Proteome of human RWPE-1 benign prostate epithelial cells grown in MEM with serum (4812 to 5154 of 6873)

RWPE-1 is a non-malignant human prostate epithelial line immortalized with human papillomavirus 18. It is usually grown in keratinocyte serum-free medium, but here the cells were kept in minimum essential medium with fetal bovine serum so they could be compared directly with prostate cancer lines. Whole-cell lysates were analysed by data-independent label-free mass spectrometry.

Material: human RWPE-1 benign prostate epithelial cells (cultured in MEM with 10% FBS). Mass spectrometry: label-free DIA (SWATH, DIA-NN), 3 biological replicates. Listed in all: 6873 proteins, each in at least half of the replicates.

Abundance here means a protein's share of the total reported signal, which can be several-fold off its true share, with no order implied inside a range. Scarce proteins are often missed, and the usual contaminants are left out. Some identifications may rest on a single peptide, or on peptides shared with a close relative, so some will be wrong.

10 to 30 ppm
gene name,accession,description
ABHD4,Q8TB40,(Lyso)-N-acylphosphatidylethanolamine lipase
ABR,Q12979,Active breakpoint cluster region-related protein
ACBD6,Q9BR61,Acyl-CoA-binding domain-containing protein 6
AGA,P20933,N(4)-(beta-N-acetylglucosaminyl)-L-asparaginase
ALDH1L2,Q3SY69,Mitochondrial 10-formyltetrahydrofolate dehydrogenase
ALG11,Q2TAA5,"GDP-Man:Man(3)GlcNAc(2)-PP-Dol alpha-1,2-mannosyltransferase"
AMZ2,Q86W34,Archaemetzincin-2
ANLN,Q9NQW6,Anillin
ANO6,Q4KMQ2,Anoctamin-6
AP4M1,O00189,AP-4 complex subunit mu-1
APPL2,Q8NEU8,DCC-interacting protein 13-beta
ARFRP1,Q13795,ADP-ribosylation factor-related protein 1
ARHGAP27,Q6ZUM4,Rho GTPase-activating protein 27
ARK2N,Q96B23,Protein ARK2N
ARSA,P15289,Arylsulfatase A
ATF7IP,Q6VMQ6,Activating transcription factor 7-interacting protein 1
ATG2A,Q2TAZ0,Autophagy-related protein 2 homolog A
ATG5,Q9H1Y0,Autophagy protein 5
ATG9A,Q7Z3C6,Autophagy-related protein 9A
ATRAID,Q6UW56,All-trans retinoic acid-induced differentiation factor
BCAR3,O75815,Breast cancer anti-estrogen resistance protein 3
BIRC2,Q13490,Baculoviral IAP repeat-containing protein 2
BRD7,Q9NPI1,Bromodomain-containing protein 7
BRD8,Q9H0E9,Bromodomain-containing protein 8
C1orf122,Q6ZSJ8,Uncharacterized protein C1orf122
C1QL4,Q86Z23,Complement C1q-like protein 4
CAPN7,Q9Y6W3,Calpain-7
CBLL1,Q75N03,E3 ubiquitin-protein ligase Hakai
CC2D1B,Q5T0F9,Coiled-coil and C2 domain-containing protein 1B
CCDC134,Q9H6E4,Coiled-coil domain-containing protein 134
CCNH,P51946,Cyclin-H
CDA,P32320,Cytidine deaminase
CDC34,P49427,Ubiquitin-conjugating enzyme E2 R1
CDC40,O60508,Pre-mRNA-processing factor 17
CDC42SE2,Q9NRR3,CDC42 small effector protein 2
CEP350,Q5VT06,Centrosome-associated protein 350
CGAS,Q8N884,Cyclic GMP-AMP synthase
CGGBP1,Q9UFW8,CGG triplet repeat-binding protein 1
CHML,P26374,Rab proteins geranylgeranyltransferase component A 2
CHMP2B,Q9UQN3,Charged multivesicular body protein 2b
CHMP4C,Q96CF2,Charged multivesicular body protein 4c
CHMP6,Q96FZ7,Charged multivesicular body protein 6
CHST14,Q8NCH0,Carbohydrate sulfotransferase 14
CIT,O14578,Citron Rho-interacting kinase
CIZ1,Q9ULV3,Cip1-interacting zinc finger protein
CKS2,P33552,Cyclin-dependent kinases regulatory subunit 2
CNOT11,Q9UKZ1,CCR4-NOT transcription complex subunit 11
CORO2A,Q92828,Coronin-2A
COX16,Q9P0S2,"Cytochrome c oxidase assembly protein COX16 homolog, mitochondrial"
COX7B,P24311,"Cytochrome c oxidase subunit 7B, mitochondrial"
CPTP,Q5TA50,Ceramide-1-phosphate transfer protein
CRYZL1,O95825,Quinone oxidoreductase-like protein 1
CTDSP1,Q9GZU7,Carboxy-terminal domain RNA polymerase II polypeptide A small phosphatase 1
CTSF,Q9UBX1,Cathepsin F
CYB561,P49447,Transmembrane ascorbate-dependent reductase CYB561
CYP2U1,Q7Z449,Cytochrome P450 2U1
DAG1,Q14118,Dystroglycan 1
DAPK2,Q9UIK4,Death-associated protein kinase 2
DCAKD,Q8WVC6,Dephospho-CoA kinase domain-containing protein
DDX10,Q13206,Probable ATP-dependent RNA helicase DDX10
DENND4C,Q5VZ89,DENN domain-containing protein 4C
DFFB,O76075,DNA fragmentation factor subunit beta
DGUOK,Q16854,"Deoxyguanosine kinase, mitochondrial"
DHRS1,Q96LJ7,Dehydrogenase/reductase SDR family member 1
DHX32,Q7L7V1,Putative pre-mRNA-splicing factor ATP-dependent RNA helicase DHX32
DNAJB6,O75190,DnaJ homolog subfamily B member 6
DPY19L1,Q2PZI1,Protein C-mannosyl-transferase DPY19L1
DUSP11,O75319,RNA/RNP complex-1-interacting phosphatase
DVL2,O14641,Segment polarity protein dishevelled homolog DVL-2
ECHDC3,Q96DC8,"Enoyl-CoA hydratase domain-containing protein 3, mitochondrial"
EIF2AK4,Q9P2K8,eIF-2-alpha kinase GCN2
ELF2,Q15723,ETS-related transcription factor Elf-2
EML3,Q32P44,Echinoderm microtubule-associated protein-like 3
ENOSF1,Q7L5Y1,Mitochondrial enolase superfamily member 1
EOGT,Q5NDL2,EGF domain-specific O-linked N-acetylglucosamine transferase
ERMP1,Q7Z2K6,Endoplasmic reticulum metallopeptidase 1
ERN1,O75460,Serine/threonine-protein kinase/endoribonuclease IRE1
ETV6,P41212,Transcription factor ETV6
EZH2,Q15910,Histone-lysine N-methyltransferase EZH2
FADS1,O60427,Acyl-CoA (8-3)-desaturase
FAM118B,Q9BPY3,Protein FAM118B
FAM184A,Q8NB25,Protein FAM184A
FBXO3,Q9UK99,F-box only protein 3
FBXO7,Q9Y3I1,F-box only protein 7
FLOT1,O75955,Flotillin-1
FSAF1,Q8NDD1,40S small subunit processome assembly factor 1
FTSJ1,Q9UET6,tRNA (cytidine(32)/guanosine(34)-2'-O)-methyltransferase
FUNDC1,Q8IVP5,FUN14 domain-containing protein 1
FYCO1,Q9BQS8,FYVE and coiled-coil domain-containing protein 1
GAK,O14976,Cyclin-G-associated kinase
GALT,P07902,Galactose-1-phosphate uridylyltransferase
GCSH,P23434,"Glycine cleavage system H protein, mitochondrial"
GDE1,Q9NZC3,Glycerophosphodiester phosphodiesterase 1
GDPD3,Q7L5L3,Lysophospholipase D GDPD3
GEMIN8,Q9NWZ8,Gem-associated protein 8
GINS1,Q14691,DNA replication complex GINS protein PSF1
GNE,Q9Y223,Bifunctional UDP-N-acetylglucosamine 2-epimerase/N-acetylmannosamine kinase
GOLGA1,Q92805,Golgin subfamily A member 1
GOLIM4,O00461,Golgi integral membrane protein 4
GPAM,Q9HCL2,"Glycerol-3-phosphate acyltransferase 1, mitochondrial"
GPN3,Q9UHW5,GPN-loop GTPase 3
GRK2,P25098,Beta-adrenergic receptor kinase 1
HDGFL3,Q9Y3E1,Hepatoma-derived growth factor-related protein 3
HDHD2,Q9H0R4,Haloacid dehalogenase-like hydrolase domain-containing protein 2
HELZ,P42694,Probable helicase with zinc finger domain
HMGN2,P05204,Non-histone chromosomal protein HMG-17
HPS6,Q86YV9,BLOC-2 complex member HPS6
HSPBAP1,Q96EW2,HSPB1-associated protein 1
HUS1,O60921,Checkpoint protein HUS1
IFT22,Q9H7X7,Intraflagellar transport protein 22 homolog
IGSF8,Q969P0,Immunoglobulin superfamily member 8
IL6ST,P40189,Interleukin-6 receptor subunit beta
ILRUN,Q9H6K1,Protein ILRUN
INPP5K,Q9BT40,Inositol polyphosphate 5-phosphatase K
INTS15,Q96N11,Integrator complex subunit 15
INTS4,Q96HW7,Integrator complex subunit 4
IRAK4,Q9NWZ3,Interleukin-1 receptor-associated kinase 4
IREB2,P48200,Iron-responsive element-binding protein 2
ITGB6,P18564,Integrin beta-6
ITPRID2,P28290,Protein ITPRID2
JAK1,P23458,Tyrosine-protein kinase JAK1
JMJD7,P0C870,Bifunctional peptidase and (3S)-lysyl hydroxylase JMJD7
JUND,P17535,Transcription factor JunD
KIAA1143,Q96AT1,Uncharacterized protein KIAA1143
KIF13A,Q9H1H9,Kinesin-like protein KIF13A
KIFC1,Q9BW19,Kinesin-like protein KIFC1
LRRC14,Q15048,Leucine-rich repeat-containing protein 14
LRRFIP2,Q9Y608,Leucine-rich repeat flightless-interacting protein 2
LY6D,Q14210,Lymphocyte antigen 6D
LYRM2,Q9NU23,LYR motif-containing protein 2
MAP3K20,Q9NYL2,Mitogen-activated protein kinase kinase kinase 20
MAP4K5,Q9Y4K4,Mitogen-activated protein kinase kinase kinase kinase 5
MAPK4,P31152,Mitogen-activated protein kinase 4
MAST4,O15021,Microtubule-associated serine/threonine-protein kinase 4
MEAF6,Q9HAF1,Chromatin modification-related protein MEAF6
MED15,Q96RN5,Mediator of RNA polymerase II transcription subunit 15
MED25,Q71SY5,Mediator of RNA polymerase II transcription subunit 25
METTL26,Q96S19,Methyltransferase-like 26
MFSD10,Q14728,Major facilitator superfamily domain-containing protein 10
MFSD5,Q6N075,Molybdate-anion transporter
MINDY3,Q9H8M7,Ubiquitin carboxyl-terminal hydrolase MINDY-3
MMAA,Q8IVH4,"Methylmalonic aciduria type A protein, mitochondrial"
MMADHC,Q9H3L0,Cobalamin trafficking protein CblD
MOB3A,Q96BX8,MOB kinase activator 3A
MON1B,Q7L1V2,Vacuolar fusion protein MON1 homolog B
MORF4L2,Q15014,Mortality factor 4-like protein 2
MPLKIP,Q8TAP9,M-phase-specific PLK1-interacting protein
MRM1,Q6IN84,"rRNA methyltransferase 1, mitochondrial"
MRPL32,Q9BYC8,Large ribosomal subunit protein bL32m
MRPL34,Q9BQ48,Large ribosomal subunit protein bL34m
MRPS21,P82921,Small ribosomal subunit protein bS21m
MRTFA,Q969V6,Myocardin-related transcription factor A
MST1R,Q04912,Macrophage-stimulating protein receptor
MT-ND6,P03923,NADH-ubiquinone oxidoreductase chain 6
MTA1,Q13330,Metastasis-associated protein MTA1
MTFP1,Q9UDX5,Mitochondrial fission process protein 1
MTHFSD,Q2M296,Methenyltetrahydrofolate synthase domain-containing protein
MTM1,Q13496,Myotubularin
MTR,Q99707,Methionine synthase
MTSS2,Q765P7,Protein MTSS 2
MVB12A,Q96EY5,Multivesicular body subunit 12A
MYD88,Q99836,Myeloid differentiation primary response protein MyD88
NABP2,Q9BQ15,SOSS complex subunit B1
NBAS,A2RRP1,NBAS subunit of NRZ tethering complex
NCKIPSD,Q9NZQ3,NCK-interacting protein with SH3 domain
NCS1,P62166,Neuronal calcium sensor 1
NDC80,O14777,Kinetochore protein NDC80 homolog
NDOR1,Q9UHB4,NADPH-dependent diflavin oxidoreductase 1
NEDD1,Q8NHV4,Protein NEDD1
NF1,P21359,Neurofibromin
NFKBIA,P25963,NF-kappa-B inhibitor alpha
NHEJ1,Q9H9Q4,Non-homologous end-joining factor 1
NME7,Q9Y5B8,Nucleoside diphosphate kinase homolog 7
NMT2,O60551,Glycylpeptide N-tetradecanoyltransferase 2
NOTCH2,Q04721,Neurogenic locus notch homolog protein 2
NRDE2,Q9H7Z3,Nuclear exosome regulator NRDE2
NSMCE1,Q8WV22,Non-structural maintenance of chromosomes element 1 homolog
NSRP1,Q9H0G5,Nuclear speckle splicing regulatory protein 1
NUDT14,O95848,Uridine diphosphate glucose pyrophosphatase NUDT14
NUTM2B/NUTM2E/NUTM2D/…,A6NNL0,NUT family member 2B
OCRL,Q01968,Inositol polyphosphate 5-phosphatase OCRL
ORC3,Q9UBD5,Origin recognition complex subunit 3
OTUD7B,Q6GQQ9,OTU domain-containing protein 7B
OTULINL,Q9NUU6,Inactive ubiquitin thioesterase OTULINL
PAAF1,Q9BRP4,Proteasomal ATPase-associated factor 1
PARP10,Q53GL7,Protein mono-ADP-ribosyltransferase PARP10
PARP12,Q9H0J9,Protein mono-ADP-ribosyltransferase PARP12
PCM1,Q15154,Pericentriolar material 1 protein
PCMTD1,Q96MG8,Protein-L-isoaspartate O-methyltransferase domain-containing protein 1
PDCD2L,Q9BRP1,Programmed cell death protein 2-like
PDLIM2,Q96JY6,PDZ and LIM domain protein 2
PFKFB3,Q16875,"6-phosphofructo-2-kinase/fructose-2,6-bisphosphatase 3"
PHF10,Q8WUB8,PHD finger protein 10
PHKA1,P46020,"Phosphorylase b kinase regulatory subunit alpha, skeletal muscle isoform"
PI4K2B,Q8TCG2,Phosphatidylinositol 4-kinase type 2-beta
PKP4,Q99569,Plakophilin-4
PLCB4,Q15147,"1-phosphatidylinositol 4,5-bisphosphate phosphodiesterase beta-4"
PLXNA2,O75051,Plexin-A2
PNPLA4,P41247,Patatin-like phospholipase domain-containing protein 4
PODXL,O00592,Podocalyxin
POLE4,Q9NR33,DNA polymerase epsilon subunit 4
POLG2,Q9UHN1,DNA polymerase subunit gamma-2
POLR1F,Q3B726,DNA-directed RNA polymerase I subunit RPA43
POLR2J/POLR2J2/POLR2J3,P52435,DNA-directed RNA polymerase II subunit RPB11-a
POLR3D,P05423,DNA-directed RNA polymerase III subunit RPC4
POM121C,A8CG34,Nuclear envelope pore membrane protein POM 121C
PORCN,Q9H237,Protein-serine O-palmitoleoyltransferase porcupine
PPCDC,Q96CD2,Phosphopantothenoylcysteine decarboxylase
PPFIBP2,Q8ND30,Liprin-beta-2
PPP1R2,P41236,Protein phosphatase inhibitor 2
PPP3CC,P48454,Serine/threonine-protein phosphatase 2B catalytic subunit gamma isoform
PRKAB1,Q9Y478,5'-AMP-activated protein kinase subunit beta-1
PRMT6,Q96LA8,Protein arginine N-methyltransferase 6
PROSER2,Q86WR7,Proline and serine-rich protein 2
PRXL2B,Q8TBF2,Prostamide/prostaglandin F synthase
PTCD1,O75127,"Pentatricopeptide repeat-containing protein 1, mitochondrial"
PTCD2,Q8WV60,"Pentatricopeptide repeat-containing protein 2, mitochondrial"
PTGR3,Q8N4Q0,Prostaglandin reductase 3
PTPMT1,Q8WUK0,Phosphatidylglycerophosphatase and protein-tyrosine phosphatase 1
PTPRA,P18433,Receptor-type tyrosine-protein phosphatase alpha
PXDC1,Q5TGL8,PX domain-containing protein 1
RAB12,Q6IQ22,Ras-related protein Rab-12
RAB24,Q969Q5,Ras-related protein Rab-24
RAB27B,O00194,Ras-related protein Rab-27B
RAB3A,P20336,Ras-related protein Rab-3A
RABEP1,Q15276,Rab GTPase-binding effector protein 1
RABEP2,Q9H5N1,Rab GTPase-binding effector protein 2
RABGAP1L,Q5R372,Rab GTPase-activating protein 1-like
RAD9A,Q99638,Cell cycle checkpoint control protein RAD9A
RALBP1,Q15311,RalA-binding protein 1
RAPGEF6,Q8TEU7,Rap guanine nucleotide exchange factor 6
RARG,P13631,Retinoic acid receptor gamma
RBIS,Q8N0T1,Ribosomal biogenesis factor
RBM15B,Q8NDT2,Putative RNA-binding protein 15B
RELCH,Q9P260,RAB11-binding protein RELCH
RHBDD1,Q8TEB9,Rhomboid-related protein 4
RHBDD2,Q6NTF9,Rhomboid domain-containing protein 2
RICTOR,Q6R327,Rapamycin-insensitive companion of mTOR
RILPL1,Q5EBL4,RILP-like protein 1
RIN1,Q13671,Ras and Rab interactor 1
RINT1,Q6NUQ1,RAD50-interacting protein 1
RIPK2,O43353,Receptor-interacting serine/threonine-protein kinase 2
RIPOR1,Q6ZS17,Rho family-interacting cell polarization regulator 1
RMI2,Q96E14,RecQ-mediated genome instability protein 2
RND3,P61587,Rho-related GTP-binding protein RhoE
RNF126,Q9BV68,E3 ubiquitin-protein ligase RNF126
RNF220,Q5VTB9,E3 ubiquitin-protein ligase RNF220
RNGTT,O60942,mRNA-capping enzyme
RPAP1,Q9BWH6,RNA polymerase II-associated protein 1
RPP25L,Q8N5L8,Ribonuclease P protein subunit p25-like protein
RPUSD2,Q8IZ73,Pseudouridylate synthase RPUSD2
RSRC2,Q7L4I2,Arginine/serine-rich coiled-coil protein 2
RUSF1,Q96GQ5,RUS family member 1
SASH1,O94885,SAM and SH3 domain-containing protein 1
SCD5,Q86SK9,Stearoyl-CoA desaturase 5
SCFD2,Q8WU76,Sec1 family domain-containing protein 2
SCNN1A,P37088,Epithelial sodium channel subunit alpha
SDF2L1,Q9HCN8,Stromal cell-derived factor 2-like protein 1
SEC14L2,O76054,SEC14-like protein 2
SERINC1,Q9NRX5,Serine incorporator 1
SESN2,P58004,Sestrin-2
SETX,Q7Z333,Probable helicase senataxin
SGTB,Q96EQ0,Small glutamine-rich tetratricopeptide repeat-containing protein beta
SIPA1L1,O43166,Signal-induced proliferation-associated 1-like protein 1
SLC12A6,Q9UHW9,Solute carrier family 12 member 6
SLC17A5,Q9NRA2,Sialin
SLC1A3,P43003,Excitatory amino acid transporter 1
SLC25A25,Q6KCM7,Mitochondrial adenyl nucleotide antiporter SLC25A25
SLC25A32,Q9H2D1,Solute carrier family 25 member 32
SLC25A33,Q9BSK2,Solute carrier family 25 member 33
SLC27A3,Q5K4L6,Long-chain fatty acid transport protein 3
SLC2A5,P22732,"Solute carrier family 2, facilitated glucose transporter member 5"
SLC30A5,Q8TAD4,Proton-coupled zinc antiporter SLC30A5
SLC30A6,Q6NXT4,Zinc transporter 6
SLC35E1,Q96K37,Solute carrier family 35 member E1
SLC37A4,O43826,Glucose-6-phosphate exchanger SLC37A4
SLC38A5,Q8WUX1,Sodium-coupled neutral amino acid transporter 5
SLC38A7,Q9NVC3,Sodium-coupled neutral amino acid transporter 7
SLC41A3,Q96GZ6,Solute carrier family 41 member 3
SMARCD1,Q96GM5,SWI/SNF-related matrix-associated actin-dependent regulator of chromatin subfamily D member 1
SMG1,Q96Q15,Serine/threonine-protein kinase SMG1
SMG5,Q9UPR3,Nonsense-mediated mRNA decay factor SMG5
SMG6,Q86US8,Telomerase-binding protein EST1A
SNF8,Q96H20,Vacuolar-sorting protein SNF8
SNX33,Q8WV41,Sorting nexin-33
SNX4,O95219,Sorting nexin-4
SORBS3,O60504,Vinexin
SORL1,Q92673,Sortilin-related receptor
STBD1,O95210,Starch-binding domain-containing protein 1
STK10,O94804,Serine/threonine-protein kinase 10
STK25,O00506,Serine/threonine-protein kinase 25
STXBP5,Q5T5C0,Syntaxin-binding protein 5
SYNPO,Q8N3V7,Synaptopodin
TAF7,Q15545,Transcription initiation factor TFIID subunit 7
TAPBPL,Q9BX59,Tapasin-related protein
TBCEL,Q5QJ74,Tubulin-specific chaperone cofactor E-like protein
TCF7/TCF7L2/LEF1,P36402,Transcription factor 7
TDP2,O95551,Tyrosyl-DNA phosphodiesterase 2
TDRD7,Q8NHU6,Tudor domain-containing protein 7
TEX2,Q8IWB9,Testis-expressed protein 2
TFCP2,Q12800,Alpha-globin transcription factor CP2
TGFB1,P01137,Transforming growth factor beta-1 proprotein
THADA,Q6YHU6,tRNA (32-2'-O)-methyltransferase regulator THADA
TLE5,Q08117,TLE family member 5
TMEM104,Q8NE00,Transmembrane protein 104
TMEM161A,Q9NX61,Transmembrane protein 161A
TMEM238,C9JI98,Transmembrane protein 238
TMEM65,Q6PI78,Transmembrane protein 65
TRIM3,O75382,Tripartite motif-containing protein 3
TRIM5,Q9C035,Tripartite motif-containing protein 5
TRMT13,Q9NUP7,tRNA:m(4)X modification enzyme TRM13 homolog
TSR2,Q969E8,Pre-rRNA-processing protein TSR2 homolog
TTPAL,Q9BTX7,Alpha-tocopherol transfer protein-like
TUSC1,Q2TAM9,Tumor suppressor candidate gene 1 protein
TXNDC15,Q96J42,Thioredoxin domain-containing protein 15
TYMS,P04818,Thymidylate synthase
USP25,Q9UHP3,Ubiquitin carboxyl-terminal hydrolase 25
USP34,Q70CQ2,Ubiquitin carboxyl-terminal hydrolase 34
USP36,Q9P275,Ubiquitin carboxyl-terminal hydrolase 36
USP46,P62068,Ubiquitin carboxyl-terminal hydrolase 46
UXS1,Q8NBZ7,UDP-glucuronic acid decarboxylase 1
VEZT,Q9HBM0,Vezatin
VPS13C,Q709C8,Intermembrane lipid transfer protein VPS13C
VPS39,Q96JC1,Vam6/Vps39-like protein
VPS41,P49754,Vacuolar protein sorting-associated protein 41 homolog
WDR47,O94967,WD repeat-containing protein 47
WDR76,Q9H967,WD repeat-containing protein 76
WDR81,Q562E7,WD repeat-containing protein 81
WDR89,Q96FK6,WD repeat-containing protein 89
WIZ,O95785,Protein Wiz
WWC1,Q8IX03,Protein KIBRA
XIAP,P98170,E3 ubiquitin-protein ligase XIAP
XPC,Q01831,DNA repair protein complementing XP-C cells
ZFTRAF1,P0DTL6,Zinc finger TRAF-type-containing protein 1
ZNF385A,Q96PM9,Zinc finger protein 385A
ZNF512,Q96ME7,Zinc finger protein 512
ZNF579,Q8NAF0,Zinc finger protein 579
ZNF687,Q8N1G0,Zinc finger protein 687
ZNF706,Q9Y5V0,Zinc finger protein 706
ZNF830,Q96NB3,Zinc finger protein 830
ZNG1A,Q9BRT8,Zinc-regulated GTPase metalloprotein activator 1A
ZYG11B,Q9C0D3,Protein zyg-11 homolog B
ZZEF1,O43149,Zinc finger ZZ-type and EF-hand domain-containing protein 1